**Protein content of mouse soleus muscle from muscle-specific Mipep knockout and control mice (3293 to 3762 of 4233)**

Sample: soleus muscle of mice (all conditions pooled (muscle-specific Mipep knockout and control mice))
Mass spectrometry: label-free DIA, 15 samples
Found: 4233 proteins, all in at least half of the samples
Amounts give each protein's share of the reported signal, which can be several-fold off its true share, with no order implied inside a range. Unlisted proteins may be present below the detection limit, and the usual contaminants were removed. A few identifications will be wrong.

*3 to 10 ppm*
Aak1 AP2-associated protein kinase 1
Aasdhppt L-aminoadipate-semialdehyde dehydrogenase-phosphopantetheinyl transferase
Abcc1 Multidrug resistance-associated protein 1
Ablim3 Actin-binding LIM protein 3
Acbd3 Golgi resident protein GCP60
Ache Acetylcholinesterase
Acsl3 Fatty acid CoA ligase Acsl3
Ada Adenosine deaminase
Adam10 Disintegrin and metalloproteinase domain-containing protein 10
Adamtsl4 ADAMTS-like protein 4
Add2 Beta-adducin
Adpgk ADP-dependent glucokinase
Agps Alkyldihydroxyacetonephosphate synthase, peroxisomal
Aida Axin interactor, dorsalization-associated protein
Aifm2 Ferroptosis suppressor protein 1
Ak6 Adenylate kinase isoenzyme 6
Akap9 A-kinase anchor protein 9
Aldh16a1 Aldehyde dehydrogenase family 16 member A1
Alkbh7 Alpha-ketoglutarate-dependent dioxygenase alkB homolog 7, mitochondrial
Amy1/Amy2a5 Alpha-amylase 1
Antxr2 Anthrax toxin receptor 2
Ap1s2 AP-1 complex subunit sigma-2
Ap3d1 AP-3 complex subunit delta-1
Ap4e1 AP-4 complex subunit epsilon-1
Aplp2 Amyloid beta precursor like protein 2
Apoa2 Apolipoprotein A-II
Apob Apolipoprotein B-100
App Amyloid-beta precursor protein
Arfgef2 Brefeldin A-inhibited guanine nucleotide-exchange protein 2
Arhgef10l Rho guanine nucleotide exchange factor 10-like protein
Arhgef12 Rho guanine nucleotide exchange factor 12
Arhgef6 Rho guanine nucleotide exchange factor 6
Arrb1 Beta-arrestin-1
Arsa Arylsulfatase A
Arvcf Splicing regulator ARVCF
Asb10 Ankyrin repeat and SOCS box protein 10
Atg5 Autophagy protein 5
Atg7 Ubiquitin-like modifier-activating enzyme ATG7
Atg9a Autophagy-related protein 9A
Atp6ap1 V-type proton ATPase subunit S1
Aven Cell death regulator Aven
Bccip BRCA2 and CDKN1A-interacting protein
Bcl2l1 Bcl-2-like protein 1
Borcs6 BLOC-1-related complex subunit 6
Brcc3 Lys-63-specific deubiquitinase BRCC36
Brix1 Ribosome biogenesis protein BRX1 homolog
Bsdc1 BSD domain-containing protein 1
C1qa Complement C1q subcomponent subunit A
Ca14 Carbonic anhydrase 14
Cab39l Calcium-binding protein 39-like
Cad Multifunctional protein CAD
Capn7 Calpain-7
Casp3 Caspase-3
Cbx5 Chromobox protein homolog 5
Ccar2 Cell cycle and apoptosis regulator protein 2
Ccdc134 Coiled-coil domain-containing protein 134
Ccdc22 Coiled-coil domain-containing protein 22
Ccdc6 Coiled-coil domain-containing protein 6
Ccdc91 Coiled-coil domain-containing protein 91
Ccny Cyclin-Y
Cd109 CD109 antigen
Cd2bp2 CD2 antigen cytoplasmic tail-binding protein 2
Cd5l CD5 antigen-like
Cd74 H-2 class II histocompatibility antigen gamma chain
Cdc42ep4 Cdc42 effector protein 4
Cdk16 Cyclin-dependent kinase 16
Cdkn1b Cyclin-dependent kinase inhibitor 1B
Ceacam1 Cell adhesion molecule CEACAM1
Cfp Properdin
Chchd6 MICOS complex subunit Mic25
Chd4 Chromodomain-helicase-DNA-binding protein 4
Cherp Calcium homeostasis endoplasmic reticulum protein
Chtop Chromatin target of PRMT1 protein
Ciao1 Probable cytosolic iron-sulfur protein assembly protein CIAO1
Ciao3 Cytosolic iron-sulfur assembly component 3
Clasp1 CLIP-associating protein 1
Cmtr1 Cap-specific mRNA (nucleoside-2'-O-)-methyltransferase 1
Cnot1 CCR4-NOT transcription complex subunit 1
Cnot9 CCR4-NOT transcription complex subunit 9
Cnpy3 Protein canopy homolog 3
Coa5 Cytochrome c oxidase assembly factor 5
Cobll1 Cordon-bleu protein-like 1
Cog4 Conserved oligomeric Golgi complex subunit 4
Col16a1 Collagen alpha-1(XVI) chain
Col6a5 Collagen alpha-5(VI) chain
Colgalt1 Procollagen galactosyltransferase 1
Commd5 COMM domain-containing protein 5
Commd7 COMM domain-containing protein 7
Copg2 Coatomer subunit gamma-2
Cox11 Cytochrome c oxidase assembly protein COX11, mitochondrial
Cpb2 Carboxypeptidase B2
Cpeb4 Cytoplasmic polyadenylation element-binding protein 4
Cpm Carboxypeptidase M
Cpxm2 Inactive carboxypeptidase-like protein X2
Crbn Protein cereblon
Creb1 Cyclic AMP-responsive element-binding protein 1
Creld2 Protein disulfide isomerase Creld2
Csk Tyrosine-protein kinase CSK
Csnk2a2 Casein kinase II subunit alpha'
Csrp2 Cysteine and glycine-rich protein 2
Ctsc Dipeptidyl peptidase 1
Cuedc1 CUE domain-containing protein 1
Cybb NADPH oxidase 2
Cyp2e1 Cytochrome P450 2E1
D17h6s53e Uncharacterized protein C6orf47 homolog
Daglb Diacylglycerol lipase-beta
Dcaf11 DDB1- and CUL4-associated factor 11
Dclk1 Serine/threonine-protein kinase DCLK1
Dctn5 Dynactin subunit 5
Dctpp1 dCTP pyrophosphatase 1
Dcxr L-xylulose reductase
Ddo D-aspartate oxidase
Ddx18 ATP-dependent RNA helicase DDX18
Dhx29 ATP-dependent RNA helicase DHX29
Dhx36 ATP-dependent DNA/RNA helicase DHX36
Dis3 Exosome complex exonuclease RRP44
Dmtn Dematin
Dnaaf5 Dynein axonemal assembly factor 5
Dnajb1 DnaJ homolog subfamily B member 1
Dnajb12 DnaJ homolog subfamily B member 12
Dnm1 Dynamin-1
Dpm3 Dolichol-phosphate mannosyltransferase subunit 3
Dsp Desmoplakin
Dtd2 D-aminoacyl-tRNA deacylase 2
Dtymk Thymidylate kinase
Dym Dymeclin
Dynlt1 Dynein light chain Tctex-type 1
Eepd1 Endonuclease/exonuclease/phosphatase family domain-containing protein 1
Ehhadh Peroxisomal bifunctional enzyme
Eif2b1 Translation initiation factor eIF2B subunit alpha
Elac2 Zinc phosphodiesterase ELAC protein 2
Elmo1 Engulfment and cell motility protein 1
Elp3 Elongator complex protein 3
Emc8 ER membrane protein complex subunit 8
Emc9 ER membrane protein complex subunit 9
Engase Cytosolic endo-beta-N-acetylglucosaminidase
Enpp1 Ectonucleotide pyrophosphatase/phosphodiesterase family member 1
Enpp3 Ectonucleotide pyrophosphatase/phosphodiesterase family member 3
Eral1 GTPase Era, mitochondrial
Erlec1 Endoplasmic reticulum lectin 1
Ermp1 Endoplasmic reticulum metallopeptidase 1
Ero1a ERO1-like protein alpha
Exoc1 Exocyst complex component 1
Exoc3 Exocyst complex component 3
Exoc5 Exocyst complex component 5
Exoc6 Exocyst complex component 6
Exoc8 Exocyst complex component 8
Exog Nuclease EXOG, mitochondrial
Exosc4 Exosome complex component RRP41
Fam114a1 Protein Noxp20
Fbxo22 F-box only protein 22
Fbxo3 F-box only protein 3
Fbxo45 F-box/SPRY domain-containing protein 1
Fcsk L-fucose kinase
Fem1aa Protein fem-1 homolog A-A
Fermt3 Fermitin family homolog 3
Fip1l1 Pre-mRNA 3'-end-processing factor FIP1
Fkbp5 Peptidyl-prolyl cis-trans isomerase FKBP5
Fkbp8 Peptidyl-prolyl cis-trans isomerase FKBP8
Fmnl1 Formin-like protein 1
Fnbp1 Formin-binding protein 1
Fry Protein furry homolog
Fto Alpha-ketoglutarate-dependent dioxygenase FTO
Galm Galactose mutarotase
Galnt2 Polypeptide N-acetylgalactosaminyltransferase 2
Gamt Guanidinoacetate N-methyltransferase
Ganc Neutral alpha-glucosidase C
Gatad2b Transcriptional repressor p66-beta
Gbp7 Guanylate-binding protein 7
Gdpd1 Lysophospholipase D GDPD1
Ggact Gamma-glutamylaminecyclotransferase
Ggt5 Glutathione hydrolase 5 proenzyme
Glb1 Beta-galactosidase
Glipr2 Golgi-associated plant pathogenesis-related protein 1
Glyr1 Cytokine-like nuclear factor N-PAC
Gnao1 Guanine nucleotide-binding protein G(o) subunit alpha
Gngt2 Guanine nucleotide-binding protein G(I)/G(S)/G(O) subunit gamma-T2
Gnl1 Guanine nucleotide-binding protein-like 1
Gnpnat1 Glucosamine 6-phosphate N-acetyltransferase
Golga3 Golgin subfamily A member 3
Golga5 Golgin subfamily A member 5
Gpc4 Glypican-4
Gpt2 Alanine aminotransferase 2
Grb10 Growth factor receptor-bound protein 10
Gripap1 GRIP1-associated protein 1
Grk2 Beta-adrenergic receptor kinase 1
Gsta3 Glutathione S-transferase A3
Gvin1 Interferon-induced very large GTPase 1
Gypc Glycophorin-C
H2-Ab1 H-2 class II histocompatibility antigen, A beta chain
Hbs1l HBS1-like protein
Hcls1 Hematopoietic lineage cell-specific protein
Hdgfl2 Hepatoma-derived growth factor-related protein 2
Hdhd3 Haloacid dehalogenase-like hydrolase domain-containing protein 3
Hmgb3 High mobility group protein B3
Hmox1 Heme oxygenase 1
Hspa13 Heat shock 70 kDa protein 13
Htatip2 Protein HTATIP2
Htra1 Serine protease HTRA1
Iah1 Isoamyl acetate-hydrolyzing esterase 1 homolog
Idi1 Isopentenyl-diphosphate Delta-isomerase 1
Ifi35 Interferon-induced 35 kDa protein homolog
Ik Protein Red
Ikbip Inhibitor of nuclear factor kappa-B kinase-interacting protein
Il6st Interleukin-6 receptor subunit beta
Ilvbl 2-hydroxyacyl-CoA lyase 2
Impdh1 Inosine-5'-monophosphate dehydrogenase 1
Inpp4a Inositol polyphosphate-4-phosphatase type I A
Ints11 Integrator complex subunit 11
Ipo9 Importin-9
Isyna1 Inositol-3-phosphate synthase 1
Itfg1 T-cell immunomodulatory protein
Itgb5 Integrin beta-5
Jam3 Junctional adhesion molecule C
Larp4 La-related protein 4
Lgals8 Galectin-8
Lgals9 Galectin-9
Lifr Leukemia inhibitory factor receptor
Lman2l VIP36-like protein
Lrrc38 Leucine-rich repeat-containing protein 38
Lrrc8a Volume-regulated anion channel subunit LRRC8A
Lrrfip1 Leucine-rich repeat flightless-interacting protein 1
Lrrfip2 Leucine-rich repeat flightless-interacting protein 2
Lsm1 U6 snRNA-associated Sm-like protein LSm1
Luc7l3 Luc7-like protein 3
Lyrm2 LYR motif-containing protein 2
Macf1 Microtubule-actin cross-linking factor 1, isoforms 1/2/3/4
Man2a2 Alpha-mannosidase 2x
Map1s Microtubule-associated protein 1S
Map4k4 Mitogen-activated protein kinase kinase kinase kinase 4
Map4k5 Mitogen-activated protein kinase kinase kinase kinase 5
Mapk8 Mitogen-activated protein kinase 8
Mapk9 Mitogen-activated protein kinase 9
Masp1 Mannan-binding lectin serine protease 1
Matn4 Matrilin-4
Mcl1 Induced myeloid leukemia cell differentiation protein Mcl-1 homolog
Mief1 Mitochondrial dynamics protein MID51
Minpp1 Multiple inositol polyphosphate phosphatase 1
Mlst8 Target of rapamycin complex subunit LST8
Mmp2 72 kDa type IV collagenase
Mprip Myosin phosphatase Rho-interacting protein
Mrpl20 Large ribosomal subunit protein bL20m
Mrpl33 Large ribosomal subunit protein bL33m
Mrpl57 Large ribosomal subunit protein mL63
Mterf3 Transcription termination factor 3, mitochondrial
Mthfd2 Bifunctional methylenetetrahydrofolate dehydrogenase/cyclohydrolase, mitochondrial
Mthfd2l Bifunctional methylenetetrahydrofolate dehydrogenase/cyclohydrolase 2, mitochondrial
Mto1 5-taurinomethyluridine-[tRNA] synthase subunit MTO1, mitochondrial
Mtpn Myotrophin
Mtr Methionine synthase
Nars2 Asparaginyl-tRNA synthetase
Nasp Nuclear autoantigenic sperm protein
Nckap1 Nck-associated protein 1
Nenf Neudesin
Nherf1 Na(+)/H(+) exchange regulatory cofactor NHE-RF1
Nme3 Nucleoside diphosphate kinase 3
Nmral1 NmrA-like family domain-containing protein 1
Nop16 Nucleolar protein 16
Npc1 NPC intracellular cholesterol transporter 1
Npl N-acetylneuraminate lyase
Npr2 Atrial natriuretic peptide receptor 2
Npr3 Atrial natriuretic peptide receptor 3
Nr3c1 Glucocorticoid receptor
Nrip2 Nuclear receptor-interacting protein 2
Nrp1 Neuropilin-1
Nsdhl Sterol-4-alpha-carboxylate 3-dehydrogenase, decarboxylating
Nubpl Iron-sulfur cluster transfer protein NUBPL
Nudcd1 NudC domain-containing protein 1
Nudt16l1 Tudor-interacting repair regulator protein
Nudt4 Diphosphoinositol polyphosphate phosphohydrolase 2
Nup107 Nuclear pore complex protein Nup107
Nup35 Nucleoporin NUP35
Nup43 Nucleoporin Nup43
Nup54 Nuclear pore complex protein Nup54
Nup58 Nucleoporin p58/p45
Nup98 Nuclear pore complex protein Nup98-Nup96
Obp1a Odorant-binding protein 1a
Obp1b Odorant-binding protein 1b
Odr4 Protein odr-4 homolog
Olfml3 Olfactomedin-like protein 3
Osbpl2 Oxysterol-binding protein-related protein 2
Osbpl8 Oxysterol-binding protein-related protein 8
P01796 Ig heavy chain V-III region A4
Pacs1 Phosphofurin acidic cluster sorting protein 1
Pacs2 Phosphofurin acidic cluster sorting protein 2
Parl Presenilin-associated rhomboid-like protein, mitochondrial
Parp4 Protein mono-ADP-ribosyltransferase PARP4
Pars2 Probable proline--tRNA ligase, mitochondrial
Pcbp4 Poly(rC)-binding protein 4
Pcm1 Pericentriolar material 1 protein
Pcmtd1 Protein-L-isoaspartate O-methyltransferase domain-containing protein 1
Pdcd4 Programmed cell death protein 4
Pde2a cGMP-dependent 3',5'-cyclic phosphodiesterase
Pde4d 3',5'-cyclic-AMP phosphodiesterase 4D
Pdgfrb Platelet-derived growth factor receptor beta
Pdia5 Protein disulfide-isomerase A5
Pdpk1 3-phosphoinositide-dependent protein kinase 1
Pds5a Sister chromatid cohesion protein PDS5 homolog A
Pds5b Sister chromatid cohesion protein PDS5 homolog B
Pdss2 All trans-polyprenyl-diphosphate synthase PDSS2
Pea15 Astrocytic phosphoprotein PEA-15
Pex10 Peroxisome biogenesis factor 10
Pex11b Peroxisomal membrane protein 11B
Pfas Phosphoribosylformylglycinamidine synthase
Pgs1 CDP-diacylglycerol--glycerol-3-phosphate 3-phosphatidyltransferase, mitochondrial
Phf5a PHD finger-like domain-containing protein 5A
Phldb1 Pleckstrin homology-like domain family B member 1
Pi16 Peptidase inhibitor 16
Pi4ka Phosphatidylinositol 4-kinase alpha
Pih1d1 PIH1 domain-containing protein 1
Pik3r1 Phosphatidylinositol 3-kinase regulatory subunit alpha
Pik3r4 Phosphoinositide 3-kinase regulatory subunit 4
Plbd2 Putative phospholipase B-like 2
Plcb3 1-phosphatidylinositol 4,5-bisphosphate phosphodiesterase beta-3
Plekhf2 Pleckstrin homology domain-containing family F member 2
Plekho2 Pleckstrin homology domain-containing family O member 2
Plin2 Perilipin-2
Plod1 Procollagen-lysine,2-oxoglutarate 5-dioxygenase 1
Plp1 Myelin proteolipid protein
Pofut2 GDP-fucose protein O-fucosyltransferase 2
Poglut1 Protein O-glucosyltransferase 1
Poglut3 Protein O-glucosyltransferase 3
Polr2h DNA-directed RNA polymerases I, II, and III subunit RPABC3
Popdc2 Popeye domain-containing protein 2
Ppp1r11 E3 ubiquitin-protein ligase PPP1R11
Ppp1r12c Protein phosphatase 1 regulatory subunit 12C
Ppp1r9b Neurabin-2
Ppp2r5b Serine/threonine-protein phosphatase 2A 56 kDa regulatory subunit beta isoform
Ppp3r1 Calcineurin subunit B type 1
Ppp6r1 Serine/threonine-protein phosphatase 6 regulatory subunit 1
Prkab1 5'-AMP-activated protein kinase subunit beta-1
Prpf6 Pre-mRNA-processing factor 6
Prrc2a Protein PRRC2A
Psmb8 Proteasome subunit beta type-8
Psmd10 26S proteasome non-ATPase regulatory subunit 10
Psmf1 Proteasome inhibitor PI31 subunit
Psmg3 Proteasome assembly chaperone 3
Ptbp2 Polypyrimidine tract-binding protein 2
Ptgs1 Prostaglandin G/H synthase 1
Ptpn1 Tyrosine-protein phosphatase non-receptor type 1
Pycard Apoptosis-associated speck-like protein containing a CARD
Pygl Glycogen phosphorylase, liver form
Q9CWB7 Glutaredoxin-like protein C5orf63 homolog
Rabep1 Rab GTPase-binding effector protein 1
Ranbp3 Ran-binding protein 3
Rap2c Ras-related protein Rap-2c
Rbpms RNA-binding protein with multiple splicing
Rcn1 Reticulocalbin-1
Rnmt mRNA cap guanine-N(7) methyltransferase
RO60 RNA-binding protein Ro60
Rpusd3 Mitochondrial mRNA pseudouridine synthase Rpusd3
Rpusd4 Pseudouridylate synthase RPUSD4, mitochondrial
Rrad GTP-binding protein RAD
Rwdd4 RWD domain-containing protein 4
Ryr2 Ryanodine receptor 2
S100a16 Protein S100-A16
Sart1 U4/U6.U5 tri-snRNP-associated protein 1
Sbf1 Myotubularin-related protein 5
Scfd2 Sec1 family domain-containing protein 2
Scpep1 Retinoid-inducible serine carboxypeptidase
Scrn1 Secernin-1
Sdcbp Syntenin-1
Sdhaf2 Succinate dehydrogenase assembly factor 2, mitochondrial
Sec16a Protein transport protein Sec16A
Sec62 Translocation protein SEC62
Selenoo Protein adenylyltransferase SelO, mitochondrial
Selenos Selenoprotein S
Septin5 Septin-5
Serpina10 Protein Z-dependent protease inhibitor
Sgpl1 Sphingosine-1-phosphate lyase 1
Sik3 Serine/threonine-protein kinase SIK3
Slc16a3 Monocarboxylate transporter 4
Slc20a2 Sodium-dependent phosphate transporter 2
Slc29a1 Equilibrative nucleoside transporter 1
Slc41a3 Solute carrier family 41 member 3
Slc44a1 Choline transporter-like protein 1
Smco1 Single-pass membrane and coiled-coil domain-containing protein 1
Snrnp40 U5 small nuclear ribonucleoprotein 40 kDa protein
Snupn Snurportin-1
Snw1 SNW domain-containing protein 1
Snx17 Sorting nexin-17
Snx4 Sorting nexin-4
Son Protein SON
Sparcl1 SPARC-like protein 1
Sphk2 Sphingosine kinase 2
Spon1 Spondin-1
Spryd7 SPRY domain-containing protein 7
Sra1 Steroid receptor RNA activator 1
Srgap2 SLIT-ROBO Rho GTPase-activating protein 2
Srpk1 SRSF protein kinase 1
Srpx2 Sushi repeat-containing protein SRPX2
Srrm1 Serine/arginine repetitive matrix protein 1
Srsf10 Serine/arginine-rich splicing factor 10
Srsf6 Serine/arginine-rich splicing factor 6
Ssc5d Soluble scavenger receptor cysteine-rich domain-containing protein SSC5D
Ssu72 RNA polymerase II subunit A C-terminal domain phosphatase SSU72
Stag1 Cohesin subunit SA-1
Stau1 Double-stranded RNA-binding protein Staufen homolog 1
Stau2 Double-stranded RNA-binding protein Staufen homolog 2
Stk38l Serine/threonine-protein kinase 38-like
Strn Striatin
Stx16 Syntaxin-16
Stx17 Syntaxin-17
Stx8 Syntaxin-8
Sun1 SUN domain-containing protein 1
Supt4h1a/Supt4h1b Transcription elongation factor SPT4-A
Svip Small VCP/p97-interacting protein
Tacc1 Transforming acidic coiled-coil-containing protein 1
Tapbp Tapasin
Tbc1d1 TBC1 domain family member 1
Tbc1d24 TBC1 domain family member 24
Tbc1d5 TBC1 domain family member 5
Tbc1d9b TBC1 domain family member 9B
Tbl2 Transducin beta-like protein 2
Tcof1 Treacle protein
Tdrd6 Tudor domain-containing protein 6
Tex2 Testis-expressed protein 2
Tex264 Testis-expressed protein 264 homolog
Tfb1m Dimethyladenosine transferase 1, mitochondrial
Thyn1 Thymocyte nuclear protein 1
Tkfc Triokinase/FMN cyclase
Tmem167a Protein kish-A
Tmem63b Mechanosensitive cation channel TMEM63B
Tmod2 Tropomodulin-2
Tnik Traf2 and NCK-interacting protein kinase
Tnpo2 Transportin-2
Tnpo3 Transportin-3
Tomm40l Mitochondrial import receptor subunit TOM40B
Top1 DNA topoisomerase 1
Tpmt Thiopurine S-methyltransferase
Tprg1l Tumor protein p63-regulated gene 1-like protein
Tprkb EKC/KEOPS complex subunit Tprkb
Trafd1 TRAF-type zinc finger domain-containing protein 1
Trak1 Trafficking kinesin-binding protein 1
Trappc6b Trafficking protein particle complex subunit 6B
Trim3 Tripartite motif-containing protein 3
Trim7 E3 ubiquitin-protein ligase TRIM7
Triobp TRIO and F-actin-binding protein
Tspan9 Tetraspanin-9
Ttc1 Tetratricopeptide repeat protein 1
Ttc7b Tetratricopeptide repeat protein 7B
Uaca Uveal autoantigen with coiled-coil domains and ankyrin repeats
Uap1 UDP-N-acetylhexosamine pyrophosphorylase
Ube4a Ubiquitin conjugation factor E4 A
Ubl7 Ubiquitin-like protein 7
Ublcp1 Ubiquitin-like domain-containing CTD phosphatase 1
Ubqln4 Ubiquilin-4
Ubr3 E3 ubiquitin-protein ligase UBR3
Uprt Uracil phosphoribosyltransferase homolog
Utp20 Small subunit processome component 20 homolog
Vac14 Protein VAC14 homolog
Vat1l Synaptic vesicle membrane protein VAT-1 homolog-like
Vcpip1 Deubiquitinating protein VCPIP1
Vldlr Very low-density lipoprotein receptor
Vma22 Vacuolar ATPase assembly protein VMA22
Vmp1 Vacuole membrane protein 1
Vps11 Vacuolar protein sorting-associated protein 11 homolog
Vps26c Vacuolar protein sorting-associated protein 26C
Vps33a Vacuolar protein sorting-associated protein 33A
Vrk1 Serine/threonine-protein kinase VRK1
Wars2 Tryptophan--tRNA ligase, mitochondrial
Wdr82 WD repeat-containing protein 82
Xrn2 5'-3' exoribonuclease 2
Yif1a Protein YIF1A
Yif1b Protein YIF1B
Yrdc Threonylcarbamoyl-AMP synthase
Ythdf3/Ythdf2 YTH domain-containing family protein 3
Yy1 Transcriptional repressor protein YY1
Zer1 Protein zer-1 homolog
Zw10 Centromere/kinetochore protein zw10 homolog